Urobilinogen

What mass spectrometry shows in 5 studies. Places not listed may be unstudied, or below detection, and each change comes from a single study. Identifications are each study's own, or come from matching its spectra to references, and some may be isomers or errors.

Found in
- blood serum (Homo sapiens) — 1 study
- feces (Homo sapiens) — 1 study
- liver (Mus musculus) — 1 study
- feces (microbial community with Homo sapiens) — 1 study

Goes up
- feces of infants and young children; age 24 months vs birth: 13x (n=40)

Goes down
- human feces; colorectal cancer vs healthy controls: 17x (n=30)